== Arabidopsis thaliana STR9 (Rhodanese-like domain-containing protein 9, chloroplastic) ==

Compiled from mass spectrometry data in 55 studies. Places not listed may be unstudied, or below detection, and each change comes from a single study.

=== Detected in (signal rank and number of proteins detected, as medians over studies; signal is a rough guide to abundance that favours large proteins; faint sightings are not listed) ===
- whole plant	#500 of 4600 (5 studies, 160 to 3000)
- shoot	#520 of 4400 (5 studies, 92 to 670)
- rosette	#420 of 2700 (4 studies, 130 to 590)
- leaf	#690 of 2500 (13 studies, middle half 370 to 780)
- seed	#1200 of 7800 (1 study)
- seedling	#950 of 3100 (15 studies, middle half 560 to 1300)
- dry seed	#1100 of 2800 (1 study)
- leaf epidermis	#1300 of 3700 (1 study)
- seedling (Arabidopsis thaliana with Actinacidiphila cocklensis)	#1100 of 2400 (1 study)
- seedling (Arabidopsis thaliana with Actinacidiphila bryophytorum)	#1100 of 2400 (1 study)
- leaf epidermis (Arabidopsis thaliana with Fusarium graminearum)	#1600 of 3600 (1 study)

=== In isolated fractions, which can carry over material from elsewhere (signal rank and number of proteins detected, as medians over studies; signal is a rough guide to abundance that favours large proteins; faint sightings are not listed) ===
- shoot, thylakoids	#110 of 2600 (1 study)
- leaf, thylakoid membranes	#80 of 1100 (3 studies, 78 to 100)
- chloroplasts	#120 of 2000 (2 studies, 96 to 150)
- seed, polysomes	#500 of 5300 (1 study)
- leaf, chloroplasts	#260 of 1400 (1 study)
- seed, monosomes	#900 of 6300 (1 study)
- leaf, cell wall	#570 of 2300 (1 study)

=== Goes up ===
- whole seedlings of Arabidopsis thaliana Col-0 grown 3 days in the dark; 24 h white light vs 0 h (etiolated): 4.8x (n=3)
- whole seedlings of Arabidopsis thaliana Col-0 grown 3 days in the dark; 48 h white light vs 0 h (etiolated): 8.6x (n=3)
- whole seedlings of Arabidopsis thaliana Col-0 grown 3 days in the dark; 72 h white light vs 0 h (etiolated): 9.9x (n=3)
- whole seedlings of Arabidopsis thaliana Col-0 grown 3 days in the dark; 96 h white light vs 0 h (etiolated): 11x (n=3)

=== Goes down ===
- leaves of hydroponically grown Arabidopsis thaliana Col-0 wild-type plants; cold (5 °C, 7 days) in the dark vs 20 °C at standard light, both with dexamethasone: 3x
- seeds of Arabidopsis thaliana accession Col-0; imbibed (48 h) vs after-ripened seeds, monosomal fraction: quantified only in Col AR mono (n=3)
- seeds of Arabidopsis thaliana accession Col-0; imbibed (48 h) vs freshly harvested seeds, polysomal fraction: 6.5x (n=3)
- seeds of Arabidopsis thaliana accession Cvi-0; imbibed (48 h) vs after-ripened seeds, monosomal fraction: quantified only in Cvi AR mono (n=3)
- seedlings of Arabidopsis thaliana Col-0; clpc1 mutant vs wild type: 2.2x (n=3)
- seedlings of Arabidopsis thaliana Col-0; gun1-101 clpc1 double mutant (20 days) vs wild type (11 days): 3.9x (n=3)
- 6-day-old Arabidopsis thaliana Col-0 seedlings; lincomycin vs untreated, in Col-0: 44x (n=3)
- 6-day-old Arabidopsis thaliana gun1-102 mutant seedlings; lincomycin vs untreated, in gun1-102 mutant: 7.2x (n=3)
- whole Arabidopsis thaliana plants; var1-1 mutant vs wild type, under cold stress at 12 °C: 3.2x (n=3)
- shoots of 14-day-old Arabidopsis thaliana seedlings grown on MS Gelzan plates; proUBQ10::sfGFP-MfnG (OMY-producing) vs wild type: 1.6x (n=3)
- Arabidopsis thaliana Col-0 plants; nitrogen starvation vs control with nitrogen: 1.9x (n=4)
- Arabidopsis thaliana plants; nitrogen starvation vs control with nitrogen, in atg5 knockout: 1.7x (n=4)
- Arabidopsis thaliana plants; nitrogen starvation vs control with nitrogen, in atg8 nine-gene mutant: 3.1x (n=4)

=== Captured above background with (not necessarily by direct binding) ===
- anti-GFP pull-downs from three-week-old Arabidopsis thaliana plants; SWP73B-YFP pull-down vs YFP-only control: 7.2x (n=6)